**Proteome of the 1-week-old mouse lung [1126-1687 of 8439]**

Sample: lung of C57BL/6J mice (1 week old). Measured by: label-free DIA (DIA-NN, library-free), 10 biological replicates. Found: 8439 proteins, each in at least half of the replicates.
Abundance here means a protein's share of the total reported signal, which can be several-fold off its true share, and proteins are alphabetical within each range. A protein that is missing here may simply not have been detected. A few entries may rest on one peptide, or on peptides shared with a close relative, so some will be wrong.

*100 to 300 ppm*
Abcb9 (ABC-type oligopeptide transporter ABCB9); Abcd3 (ATP-binding cassette sub-family D member 3); Abhd14b (Putative protein-lysine deacylase ABHD14B); Acadvl (Very long-chain specific acyl-CoA dehydrogenase, mitochondrial); Ahsa1 (Activator of 90 kDa heat shock protein ATPase homolog 1); Ak2 (Adenylate kinase 2, mitochondrial); Akt1 (RAC-alpha serine/threonine-protein kinase); Aldh3a2 (Aldehyde dehydrogenase family 3 member A2); Aldh7a1 (Alpha-aminoadipic semialdehyde dehydrogenase); Aldh9a1 (4-trimethylaminobutyraldehyde dehydrogenase); Ap1g1 (AP-1 complex subunit gamma-1); Apoh (Beta-2-glycoprotein 1); Arf6 (ADP-ribosylation factor 6); Arhgef12 (Rho guanine nucleotide exchange factor 12); Arl6ip5 (PRA1 family protein 3); Asah1 (Acid ceramidase); Bcap31 (B-cell receptor-associated protein 31); Blvra (Biliverdin reductase A); Bpgm (Bisphosphoglycerate mutase); Camk2d (Calcium/calmodulin-dependent protein kinase type II subunit delta); Caprin1 (Caprin-1); Celf1 (CUGBP Elav-like family member 1); Celf2 (CUGBP Elav-like family member 2).
Cenpt (Centromere protein T); Chd4 (Chromodomain-helicase-DNA-binding protein 4); Cirbp (Cold-inducible RNA-binding protein); Cldn5 (Claudin-5); Cnpy2 (Protein canopy homolog 2); Comt (Catechol O-methyltransferase); Cpne1 (Copine-1); Cpsf6 (Cleavage and polyadenylation specificity factor subunit 6); Cspg4 (Chondroitin sulfate proteoglycan 4); Dbnl (Drebrin-like protein); Ddi2 (Protein DDI1 homolog 2); Dnhd1 (Dynein heavy chain domain-containing protein 1); Dnm1l (Dynamin-1-like protein); Dpm1 (Dolichol-phosphate mannosyltransferase subunit 1); Dpp3 (Dipeptidyl peptidase 3); Dync1li2 (Cytoplasmic dynein 1 light intermediate chain 2); Eif1 (Eukaryotic translation initiation factor 1); Eif2s2 (Eukaryotic translation initiation factor 2 subunit 2); Eif3f (Eukaryotic translation initiation factor 3 subunit F); Eif3i (Eukaryotic translation initiation factor 3 subunit I); Eif3k (Eukaryotic translation initiation factor 3 subunit K); Eif6 (Eukaryotic translation initiation factor 6); Emid1 (EMI domain-containing protein 1).
Erlin2 (Erlin-2); Fgb (Fibrinogen beta chain); Fkbp3 (Peptidyl-prolyl cis-trans isomerase FKBP3); G6pdx (Glucose-6-phosphate 1-dehydrogenase X); Gars1 (Glycine--tRNA ligase); Gatd3 (Glutamine amidotransferase-like class 1 domain-containing protein 3, mitochondrial); Gcn1 (Stalled ribosome sensor GCN1); Glg1 (Golgi apparatus protein 1); Glrx3 (Glutaredoxin-3); Gnas (Guanine nucleotide-binding protein G(s) subunit alpha isoforms XLas); Gps1 (COP9 signalosome complex subunit 1); Gpx7 (Glutathione peroxidase 7); Gstk1 (Glutathione S-transferase kappa 1); Gtf2i (General transcription factor II-I); H2-L (H-2 class I histocompatibility antigen, L-D alpha chain); Hars1 (Histidine--tRNA ligase, cytoplasmic); Hm13 (Signal peptide peptidase); Hmga1 (High mobility group protein HMG-I/HMG-Y); Hnrnpul1 (Heterogeneous nuclear ribonucleoprotein U-like protein 1); Hp (Haptoglobin); Hsd17b11 (Estradiol 17-beta-dehydrogenase 11); Igfbp7 (Insulin-like growth factor-binding protein 7); Ivd (Isovaleryl-CoA dehydrogenase, mitochondrial).
Kank2 (KN motif and ankyrin repeat domain-containing protein 2); Lama3 (Laminin subunit alpha-3); Lamp1 (Lysosome-associated membrane glycoprotein 1); Lgmn (Legumain); Lmcd1 (LIM and cysteine-rich domains protein 1); Lrpap1 (Alpha-2-macroglobulin receptor-associated protein); Lrrk2 (Leucine-rich repeat serine/threonine-protein kinase 2); Lypla1 (Acyl-protein thioesterase 1); Manf (Mesencephalic astrocyte-derived neurotrophic factor); Mcm2 (DNA replication licensing factor MCM2); Mcm3 (DNA replication licensing factor MCM3); Mlec (Malectin); Mtap (S-methyl-5'-thioadenosine phosphorylase); Myef2 (Myelin expression factor 2); Nasp (Nuclear autoantigenic sperm protein); Ndufa10 (NADH dehydrogenase [ubiquinone] 1 alpha subcomplex subunit 10, mitochondrial); Ndufb11 (NADH dehydrogenase [ubiquinone] 1 beta subcomplex subunit 11, mitochondrial); Ndufb8 (NADH dehydrogenase [ubiquinone] 1 beta subcomplex subunit 8, mitochondrial); Ndufs1 (NADH-ubiquinone oxidoreductase 75 kDa subunit, mitochondrial); Ndufs2 (NADH dehydrogenase [ubiquinone] iron-sulfur protein 2, mitochondrial); Ngp (Neutrophilic granule protein); Niban1 (Protein Niban 1); Nid2 (Nidogen-2).
Nnt (NAD(P) transhydrogenase, mitochondrial); Nox3 (NADPH oxidase 3); Nptn (Neuroplastin); Nsfl1c (NSFL1 cofactor p47); Nudt3 (Diphosphoinositol polyphosphate phosphohydrolase 1); Nup205 (Nucleoporin 205); P3h1 (Prolyl 3-hydroxylase 1); Pabpn1 (Polyadenylate-binding protein 2); Pacsin2 (Protein kinase C and casein kinase substrate in neurons protein 2); Pcyox1 (Prenylcysteine oxidase 1); Pdcd10 (Programmed cell death protein 10); Pf4 (Platelet factor 4); Pfdn2 (Prefoldin subunit 2); Pfkm (ATP-dependent 6-phosphofructokinase, muscle type); Plch1 (1-phosphatidylinositol 4,5-bisphosphate phosphodiesterase eta-1); Prpf8 (Pre-mRNA-processing-splicing factor 8); Psmd4 (26S proteasome non-ATPase regulatory subunit 4); Ptbp3 (Polypyrimidine tract-binding protein 3); Ptgr1 (Prostaglandin reductase 1); Ptgr3 (Prostaglandin reductase-3); Ptgs1 (Prostaglandin G/H synthase 1); Q91V76 (Ester hydrolase C11orf54 homolog); Qars1 (Glutamine--tRNA ligase).
Rab1b (Ras-related protein Rab-1B); Rars1 (Arginine--tRNA ligase, cytoplasmic); Ruvbl1 (RuvB-like 1); Scarb2 (Lysosome membrane protein 2); Sec13 (Protein SEC13 homolog); Serpinc1 (Antithrombin-III); Sftpa1 (Pulmonary surfactant-associated protein A); Sgta (Small glutamine-rich tetratricopeptide repeat-containing protein alpha); Slc25a24 (Mitochondrial adenyl nucleotide antiporter SLC25A24); Slc25a28 (Mitoferrin-2); Slc44a2 (Choline transporter-like protein 2); Slco2a1 (Solute carrier organic anion transporter family member 2A1); Sntb2 (Beta-2-syntrophin); Snx1 (Sorting nexin-1); Sorbs3 (Vinexin); Spcs2 (Signal peptidase complex subunit 2); Strap (Serine-threonine kinase receptor-associated protein); Sumo1 (Small ubiquitin-related modifier 1); Tjp2 (Tight junction protein 2); Tm9sf2 (Transmembrane 9 superfamily member 2); Tmem43 (Transmembrane protein 43); Tmx1 (Thioredoxin-related transmembrane protein 1); Trip6 (Thyroid receptor-interacting protein 6).
Twf1 (Twinfilin-1); Ube2k (Ubiquitin-conjugating enzyme E2 K); Uqcrh (Cytochrome b-c1 complex subunit 6, mitochondrial).

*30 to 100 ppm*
Aak1 (AP2-associated protein kinase 1); Abce1 (ATP-binding cassette sub-family E member 1); Abcf1 (ATP-binding cassette sub-family F member 1); Abi1 (Abl interactor 1); Acad9 (Complex I assembly factor ACAD9, mitochondrial); Acot9 (Acyl-coenzyme A thioesterase 9, mitochondrial); Actl6a (Actin-like protein 6A); Acyp1 (Acylphosphatase-1); Adrm1 (Proteasomal ubiquitin receptor ADRM1); Adss2 (Adenylosuccinate synthetase isozyme 2).
Afdn (Afadin); Ahcyl1 (S-adenosylhomocysteine hydrolase-like protein 1); Aifm1 (Apoptosis-inducing factor 1, mitochondrial); Aimp1 (Aminoacyl tRNA synthase complex-interacting multifunctional protein 1); Akap5 (A-kinase anchor protein 5); Akr1c6 (Estradiol 17 beta-dehydrogenase 5); Aldh4a1 (Delta-1-pyrroline-5-carboxylate dehydrogenase, mitochondrial); Ap1b1 (AP-1 complex subunit beta-1); Ap1m1 (AP-1 complex subunit mu-1); Ap3b1 (AP-3 complex subunit beta-1).
Apeh (Acylamino-acid-releasing enzyme); Apip (Methylthioribulose-1-phosphate dehydratase); Apmap (Adipocyte plasma membrane-associated protein); Arap1 (Arf-GAP with Rho-GAP domain, ANK repeat and PH domain-containing protein 1); Arhgef1 (Rho guanine nucleotide exchange factor 1); Arhgef2 (Rho guanine nucleotide exchange factor 2); Arl3 (ADP-ribosylation factor-like protein 3); Arpc1a (Actin-related protein 2/3 complex subunit 1A); Arpp19 (cAMP-regulated phosphoprotein 19); Asic1 (Acid-sensing ion channel 1).
Asph (Aspartyl/asparaginyl beta-hydroxylase); Atp5mj (ATP synthase F(0) complex subunit j, mitochondrial); Atp5mk (ATP synthase F(0) complex subunit k, mitochondrial); Atp6v0d1 (V-type proton ATPase subunit d 1); Atxn10 (Ataxin-10); Atxn2l (Ataxin-2-like protein); Basp1 (Brain acid soluble protein 1); Bax (Apoptosis regulator BAX); Bcat2 (Branched-chain-amino-acid aminotransferase, mitochondrial); Bclaf1 (Bcl-2-associated transcription factor 1).
Bphl (Serine hydrolase BPHL); Btf3 (Transcription factor BTF3); C3 (Complement C3); Cab39 (Calcium-binding protein 39); Cacybp (Calcyclin-binding protein); Cadm1 (Cell adhesion molecule 1); Capn1 (Calpain-1 catalytic subunit); Carhsp1 (Calcium-regulated heat stable protein 1); Casp6 (Caspase-6); Cbx3 (Chromobox protein homolog 3).
Ccar1 (Cell division cycle and apoptosis regulator protein 1); Ccar2 (Cell cycle and apoptosis regulator protein 2); Cdc42bpb (Serine/threonine-protein kinase MRCK beta); Cdc42ep1 (Cdc42 effector protein 1); Cdk16 (Cyclin-dependent kinase 16); Cdv3 (Protein CDV3); Chchd3 (MICOS complex subunit Mic19); Chid1 (Chitinase domain-containing protein 1); Chmp2a (Charged multivesicular body protein 2a); Clic3 (Chloride intracellular channel protein 3).
Clint1 (Clathrin interactor 1); Clptm1 (Putative lipid scramblase CLPTM1); Cntnap5c (Contactin-associated protein like 5-3); Col3a1 (Collagen alpha-1(III) chain); Colec12 (Collectin-12); Colgalt1 (Procollagen galactosyltransferase 1); Cope (Coatomer subunit epsilon); Cops2 (COP9 signalosome complex subunit 2); Cops3 (COP9 signalosome complex subunit 3); Cops4 (COP9 signalosome complex subunit 4).
Cops6 (COP9 signalosome complex subunit 6); Copz1 (Coatomer subunit zeta-1); Cpsf1 (Cleavage and polyadenylation specificity factor subunit 1); Csk (Tyrosine-protein kinase CSK); Csnk2b (Casein kinase II subunit beta); Csrp2 (Cysteine and glycine-rich protein 2); Ctbp1 (C-terminal-binding protein 1); Ctnna2 (Catenin alpha-2); Ctsa (Lysosomal protective protein); Cuta (Protein CutA).
Cyp2d26 (Cytochrome P450 2D26); Dcps (m7GpppX diphosphatase); Dctn1 (Dynactin subunit 1); Dctn3 (Dynactin subunit 3); Dcxr (L-xylulose reductase); Ddx19a (ATP-dependent RNA helicase DDX19A); Dhfr (Dihydrofolate reductase); Dhrs1 (Dehydrogenase/reductase SDR family member 1); Dnaja1 (DnaJ homolog subfamily A member 1); Dnajb4 (DnaJ homolog subfamily B member 4).
Dnajc10 (DnaJ homolog subfamily C member 10); Dnajc8 (DnaJ homolog subfamily C member 8); Dpep1 (Dipeptidase 1); Dpp4 (Dipeptidyl peptidase 4); Dpt (Dermatopontin); Dpy30 (Protein dpy-30 homolog); Drg1 (Developmentally-regulated GTP-binding protein 1); Eci1 (Enoyl-CoA delta isomerase 1, mitochondrial); Ecscr (Endothelial cell-specific chemotaxis regulator); Eed (Polycomb protein EED).
Eftud2 (116 kDa U5 small nuclear ribonucleoprotein component); Eif1ax (Eukaryotic translation initiation factor 1A, X-chromosomal); Eif3g (Eukaryotic translation initiation factor 3 subunit G); Eif3h (Eukaryotic translation initiation factor 3 subunit H); Eif4e (Eukaryotic translation initiation factor 4E); Eloc (Elongin-C); Emd (Emerin); Eml1 (Echinoderm microtubule-associated protein-like 1); Eml2 (Echinoderm microtubule-associated protein-like 2); Eml4 (Echinoderm microtubule-associated protein-like 4).
Enah (Protein enabled homolog); Ephb3 (Ephrin type-B receptor 3); Ergic1 (Endoplasmic reticulum-Golgi intermediate compartment protein 1); Esam (Endothelial cell-selective adhesion molecule); Fam162a (Protein FAM162A); Farp1 (FERM, ARHGEF and pleckstrin domain-containing protein 1); Fbln2 (Fibulin-2); Fen1 (Flap endonuclease 1); Gabarapl2 (Gamma-aminobutyric acid receptor-associated protein-like 2); Gabra3 (Gamma-aminobutyric acid receptor subunit alpha-3).
Get3 (ATPase GET3); Gfus (GDP-L-fucose synthase); Git1 (ARF GTPase-activating protein GIT1); Glipr2 (Golgi-associated plant pathogenesis-related protein 1); Gm5591 (Predicted gene 5591); Gmfb (Glia maturation factor beta); Gmps (GMP synthase [glutamine-hydrolyzing]); Gnaq (Guanine nucleotide-binding protein G(q) subunit alpha); Gorasp2 (Golgi reassembly-stacking protein 2); Gpc4 (Glypican-4).
Grb2 (Growth factor receptor-bound protein 2); Grhpr (Glyoxylate reductase/hydroxypyruvate reductase); Gria2 (Glutamate receptor 2); Gsk3b (Glycogen synthase kinase-3 beta); Gspt1 (Eukaryotic peptide chain release factor GTP-binding subunit ERF3A); Gsr (Glutathione reductase, mitochondrial); Gstt1 (Glutathione S-transferase theta-1); Gstt3 (Glutathione S-transferase theta-3); Gtf3c1 (General transcription factor 3C polypeptide 1); H1f10 (H1 histone family, member X).
H2-Ob (Histocompatibility 2, O region beta locus); H2bc26/H2bu2 (Histone H2B type 3-B); Hbb-bh1 (Hemoglobin subunit beta-H1); Hcfc1 (Host cell factor 1); Hck (Tyrosine-protein kinase HCK); Hdac1 (Histone deacetylase 1); Hdhd2 (Haloacid dehalogenase-like hydrolase domain-containing protein 2); Hgs (Hepatocyte growth factor-regulated tyrosine kinase substrate); Hibadh (3-hydroxyisobutyrate dehydrogenase, mitochondrial); Hip1r (Huntingtin-interacting protein 1-related protein).
Hmcn1 (Hemicentin-1); Hmgcs1 (Hydroxymethylglutaryl-CoA synthase, cytoplasmic); Hmgn5 (High mobility group nucleosome-binding domain-containing protein 5); Hnrnpll (Heterogeneous nuclear ribonucleoprotein L-like); Hpgd (15-hydroxyprostaglandin dehydrogenase [NAD(+)]); Hsbp1 (Heat shock factor-binding protein 1); Hspa2 (Heat shock-related 70 kDa protein 2); Iah1 (Isoamyl acetate-hydrolyzing esterase 1 homolog); Iars1 (Isoleucine--tRNA ligase, cytoplasmic); Idh3b (Isocitrate dehydrogenase).
Idh3g (Isocitrate dehydrogenase [NAD] subunit gamma 1, mitochondrial); Ifi30 (Gamma-interferon-inducible lysosomal thiol reductase); Ighg1 (Ig gamma-1 chain C region, membrane-bound form); Impdh1 (Inosine-5'-monophosphate dehydrogenase 1); Impdh2 (Inosine-5'-monophosphate dehydrogenase 2); Ipo5 (Importin-5); Ist1 (IST1 homolog); Itga3 (Integrin alpha-3); Itga6 (Integrin alpha-6); Itga8 (Integrin alpha-8).
Jup (Junction plakoglobin); Kctd11 (BTB/POZ domain-containing protein KCTD11); Kdm3b (Lysine-specific demethylase 3B); Krt17 (Keratin, type I cytoskeletal 17); Krt222 (Keratin-like protein KRT222); Lama2 (Laminin subunit alpha-2); Lamb3 (Laminin subunit beta-3); Lamtor2 (Ragulator complex protein LAMTOR2); Lgals3 (Galectin-3); Limd1 (LIM domain-containing protein 1).
Lin7c (Protein lin-7 homolog C); Lrp1 (Prolow-density lipoprotein receptor-related protein 1); Lrrc47 (Leucine-rich repeat-containing protein 47); Lsm6 (U6 snRNA-associated Sm-like protein LSm6); Lsm7 (U6 snRNA-associated Sm-like protein LSm7); Lsm8 (U6 snRNA-associated Sm-like protein LSm8); Ltbp2 (Latent-transforming growth factor beta-binding protein 2); Lypla2 (Acyl-protein thioesterase 2); Malt1 (Mucosa-associated lymphoid tissue lymphoma translocation protein 1 homolog); Map2k1 (Dual specificity mitogen-activated protein kinase kinase 1).
Mapk14 (Mitogen-activated protein kinase 14); Mapt (Microtubule-associated protein tau); Mat2b (Methionine adenosyltransferase 2 subunit beta); Mbd1 (Methyl-CpG-binding domain protein 1); Mcm4 (DNA replication licensing factor MCM4); Mcm5 (DNA replication licensing factor MCM5); Mcm6 (DNA replication licensing factor MCM6); Mcts1 (Malignant T-cell-amplified sequence 1); Mdp1 (Magnesium-dependent phosphatase 1); Me1 (NADP-dependent malic enzyme).
Meltf (Melanotransferrin); Mob1b/Mob1a (MOB kinase activator 1B); Mob4 (MOB-like protein phocein); Mon2 (Protein MON2 homolog); Mpdu1 (Mannose-P-dolichol utilization defect 1 protein); Mprip (Myosin phosphatase Rho-interacting protein); Mt-Cyb (Cytochrome b); Mta2 (Metastasis-associated protein MTA2); Mtch1 (Mitochondrial carrier homolog 1); Mtch2 (Mitochondrial carrier homolog 2).
Mtdh (Protein LYRIC); Mtpn (Myotrophin); Muc1 (Mucin-1); Mvp (Major vault protein); Mxra7 (Matrix-remodeling-associated protein 7); Mybbp1a (Myb-binding protein 1A); Myg1 (MYG1 exonuclease); Napa (Alpha-soluble NSF attachment protein); Naxd (ATP-dependent (S)-NAD(P)H-hydrate dehydratase); Ncald (Neurocalcin-delta).
Nckap1 (Nck-associated protein 1); Ndufa9 (NADH dehydrogenase [ubiquinone] 1 alpha subcomplex subunit 9, mitochondrial); Ndufb1 (NADH dehydrogenase [ubiquinone] 1 beta subcomplex subunit 1); Ndufb10 (NADH dehydrogenase [ubiquinone] 1 beta subcomplex subunit 10); Ndufb3 (NADH dehydrogenase [ubiquinone] 1 beta subcomplex subunit 3); Ndufb5 (NADH dehydrogenase [ubiquinone] 1 beta subcomplex subunit 5, mitochondrial); Ndufb9 (NADH dehydrogenase [ubiquinone] 1 beta subcomplex subunit 9); Ndufc2 (NADH dehydrogenase [ubiquinone] 1 subunit C2); Ndufs3 (NADH dehydrogenase [ubiquinone] iron-sulfur protein 3, mitochondrial); Ndufs7 (NADH dehydrogenase [ubiquinone] iron-sulfur protein 7, mitochondrial).
Ndufs8 (NADH dehydrogenase [ubiquinone] iron-sulfur protein 8, mitochondrial); Ndufv1 (NADH dehydrogenase [ubiquinone] flavoprotein 1, mitochondrial); Necap2 (Adaptin ear-binding coat-associated protein 2); Nexn (Nexilin); Nfib (Nuclear factor 1 B-type); Nfix (Nuclear factor 1 X-type); Nherf1 (Na(+)/H(+) exchange regulatory cofactor NHE-RF1); Nherf2 (Na(+)/H(+) exchange regulatory cofactor NHE-RF2); Nipsnap2 (Protein NipSnap homolog 2); Nit2 (Omega-amidase NIT2).
Nmt1 (Glycylpeptide N-tetradecanoyltransferase 1); Nop56 (Nucleolar protein 56); Npepps (Puromycin-sensitive aminopeptidase); Nt5c (5'(3')-deoxyribonucleotidase, cytosolic type); Nt5dc2 (5'-nucleotidase domain-containing 2); Ogfr (Opioid growth factor receptor); Ola1 (Obg-like ATPase 1); Or52z14 (Olfactory receptor); Ostc (Oligosaccharyltransferase complex subunit OSTC); Oxsr1 (Serine/threonine-protein kinase OSR1).
Paip1 (Polyadenylate-binding protein-interacting protein 1); Pald1 (Paladin); Pc (Pyruvate carboxylase, mitochondrial); Pck2 (Phosphoenolpyruvate carboxykinase [GTP], mitochondrial); Pcyt1a (Choline-phosphate cytidylyltransferase A); Pdcd11 (Protein RRP5 homolog); Pdcd6 (Programmed cell death protein 6); Pds5b (Sister chromatid cohesion protein PDS5 homolog B); Pea15 (Astrocytic phosphoprotein PEA-15); Pepd (Xaa-Pro dipeptidase).
Pfdn5 (Prefoldin subunit 5); Pfkl (ATP-dependent 6-phosphofructokinase, liver type); Pgm5 (Phosphoglucomutase-like protein 5); Pgp (Glycerol-3-phosphate phosphatase); Phpt1 (14 kDa phosphohistidine phosphatase); Plg (Plasminogen); Plin2 (Perilipin-2); Plp2 (Proteolipid protein 2); Plvap (Plasmalemma vesicle-associated protein); Pmm2 (Phosphomannomutase 2).
Pnpo (Pyridoxine-5'-phosphate oxidase); Podxl (Podocalyxin); Ppid (Peptidyl-prolyl cis-trans isomerase D); Ppil1 (Peptidyl-prolyl cis-trans isomerase-like 1); Ppp1cc (Serine/threonine-protein phosphatase PP1-gamma catalytic subunit); Ppp1r12a (Protein phosphatase 1 regulatory subunit 12A); Ppp1r12c (Protein phosphatase 1 regulatory subunit 12C); Ppp1r7 (Protein phosphatase 1 regulatory subunit 7); Pqbp1 (Polyglutamine-binding protein 1); Prcp (Lysosomal Pro-X carboxypeptidase).
Prkar2a (cAMP-dependent protein kinase type II-alpha regulatory subunit); Prkcd (Protein kinase C delta type); Prrc1 (Protein PRRC1); Prrc2c (Protein PRRC2C); Psmc6 (26S proteasome regulatory subunit 10B); Psmd5 (26S proteasome non-ATPase regulatory subunit 5); Psmd9 (26S proteasome non-ATPase regulatory subunit 9); Ptk2 (Focal adhesion kinase 1); Puf60 (Poly(U)-binding-splicing factor PUF60); Pura (Transcriptional activator protein Pur-alpha).
Pxn (Paxillin); QNG1 (Queuosine 5'-phosphate N-glycosylase/hydrolase); Rac2 (Ras-related C3 botulinum toxin substrate 2); Ranbp3 (Ran-binding protein 3); Rap1a (Ras-related protein Rap-1A); Rap2c (Ras-related protein Rap-2c); Rasip1 (Ras-interacting protein 1); Rbbp4 (Histone-binding protein RBBP4); Rbbp9 (Serine hydrolase RBBP9); Rbm12 (RNA-binding protein 12).
Rbms1 (RNA-binding motif, single-stranded-interacting protein 1); Rbpms (RNA-binding protein with multiple splicing); Rbx1 (E3 ubiquitin-protein ligase RBX1); Rcc1 (Regulator of chromosome condensation); Reep5 (Receptor expression-enhancing protein 5); Rer1 (Protein RER1); Retnla (Resistin-like alpha); Rhoc (Rho-related GTP-binding protein RhoC); Rnpep (Aminopeptidase B); Rplp1 (Large ribosomal subunit protein P1).
Rps27l (Small ribosomal subunit protein eS27-like); Rras (Ras-related protein R-Ras); Rwdd1 (RWD domain-containing protein 1); S100a10 (Protein S100-A10); S100a13 (Protein S100-A13); Sacm1l (Phosphatidylinositol-3-phosphatase SAC1); Samm50 (Sorting and assembly machinery component 50 homolog); Sbds (Ribosome maturation protein SBDS); Scn3b (Sodium channel regulatory subunit beta-3); Sdhc (Succinate dehydrogenase cytochrome b560 subunit, mitochondrial).
Sec11a (Signal peptidase complex catalytic subunit SEC11A); Sephs1 (Selenide, water dikinase 1); Septin10 (Septin-10); Septin8 (Septin-8); Serpinf2 (Alpha-2-antiplasmin); Sf3a2 (Splicing factor 3A subunit 2); Sf3a3 (Splicing factor 3A subunit 3); Sf3b6 (Splicing factor 3B subunit 6); Shmt2 (Serine hydroxymethyltransferase, mitochondrial); Slc25a12 (Electrogenic aspartate/glutamate antiporter SLC25A12, mitochondrial).
Slc25a20 (Mitochondrial carnitine/acylcarnitine carrier protein); Slc34a2 (Sodium-dependent phosphate transport protein 2B); Slc3a2 (Amino acid transporter heavy chain SLC3A2); Slc44a3 (Choline transporter-like protein 3); Slk (STE20-like serine/threonine-protein kinase); Smarcc2 (SWI/SNF complex subunit SMARCC2); Smc1a (Structural maintenance of chromosomes protein 1A); Smc3 (Structural maintenance of chromosomes protein 3); Smchd1 (Structural maintenance of chromosomes flexible hinge domain-containing protein 1); Smu1 (WD40 repeat-containing protein SMU1).
Snrnp200 (U5 small nuclear ribonucleoprotein 200 kDa helicase); Snrnp40 (U5 small nuclear ribonucleoprotein 40 kDa protein); Snx5 (Sorting nexin-5); Snx6 (Sorting nexin-6); Sod2 (Superoxide dismutase [Mn], mitochondrial); Son (Protein SON); Sord (Sorbitol dehydrogenase); Sort1 (Sortilin); Srp9 (Signal recognition particle 9 kDa protein); Srrm2 (Serine/arginine repetitive matrix protein 2).
Srrt (Serrate RNA effector molecule homolog); Ssrp1 (FACT complex subunit SSRP1); Stbd1 (Starch-binding domain-containing protein 1); Stfa2 (Stefin-2); Stk4 (Serine/threonine-protein kinase 4); Stmn2 (Stathmin-2); Stt3b (Dolichyl-diphosphooligosaccharide--protein glycosyltransferase subunit STT3B); Stx12 (Syntaxin-12); Stx7 (Syntaxin-7); Sun2 (SUN domain-containing protein 2).
Supt16h (FACT complex subunit SPT16); Swap70 (Switch-associated protein 70); Syne2 (Nesprin-2); Tax1bp3 (Tax1-binding protein 3); Tbcb (Tubulin-folding cofactor B); Tcea1 (Transcription elongation factor A protein 1); Tcerg1 (Transcription elongation regulator 1); Thop1 (Thimet oligopeptidase); Tial1 (Nucleolysin TIAR); Timm13 (Mitochondrial import inner membrane translocase subunit Tim13).
Tm9sf4 (Transmembrane 9 superfamily member 4); Tmed2 (Transmembrane emp24 domain-containing protein 2); Tmed7 (Transmembrane p24-trafficking protein 7); Tmem14c (Transmembrane protein 14C); Tmem30a (Cell cycle control protein 50A); Tmx3 (Protein disulfide-isomerase TMX3); Tnks1bp1 (182 kDa tankyrase-1-binding protein); Tnpo1 (Transportin-1); Tns3 (Tensin-3); Tomm22 (Mitochondrial import receptor subunit TOM22 homolog).
Tor1aip1 (Torsin-1A-interacting protein 1); Tpp2 (Tripeptidyl-peptidase 2); Tra2a (Transformer-2 protein homolog alpha); Trappc3 (Trafficking protein particle complex subunit 3); Try10 (Trypsin 10); Tsn (Translin); Txlna (Alpha-taxilin); Txnrd1 (Thioredoxin reductase 1, cytoplasmic); Uap1l1 (UDP-N-acetylhexosamine pyrophosphorylase-like protein 1); Ube2z (Ubiquitin-conjugating enzyme E2 Z).
Ube3a (Ubiquitin-protein ligase E3A); Ubfd1 (Ubiquitin domain-containing protein UBFD1); Ubl5 (Ubiquitin-like protein 5); Ubqln1 (Ubiquilin-1); Ubqln2 (Ubiquilin-2); Ubtf (Nucleolar transcription factor 1); Ufd1 (Ubiquitin recognition factor in ER-associated degradation protein 1); Ufm1 (Ubiquitin-fold modifier 1); Ugdh (UDP-glucose 6-dehydrogenase); Ugp2 (UTP--glucose-1-phosphate uridylyltransferase).
Umps (Uridine 5'-monophosphate synthase); Upf1 (Regulator of nonsense transcripts 1); Uso1 (General vesicular transport factor p115); Usp14 (Ubiquitin carboxyl-terminal hydrolase 14); Usp7 (Ubiquitin carboxyl-terminal hydrolase 7); Utrn (Utrophin); Vcan (Versican core protein); Vkorc1 (Vitamin K epoxide reductase complex subunit 1); Vma21 (Vacuolar ATPase assembly integral membrane protein Vma21); Vmn1r227 (Vomeronasal type-1 receptor).
Vps25 (Vacuolar protein-sorting-associated protein 25); Vrk2 (Serine/threonine-protein kinase VRK2); Vsnl1 (Visinin-like protein 1); Vta1 (Vacuolar protein sorting-associated protein VTA1 homolog); Wasf2 (Actin-binding protein WASF2); Xpnpep1 (Xaa-Pro aminopeptidase 1); Yap1 (Transcriptional coactivator YAP1); Yars1 (Tyrosine--tRNA ligase, cytoplasmic); Ykt6 (Synaptobrevin homolog YKT6); Zmpste24 (CAAX prenyl protease 1 homolog).
Znf207 (BUB3-interacting and GLEBS motif-containing protein ZNF207).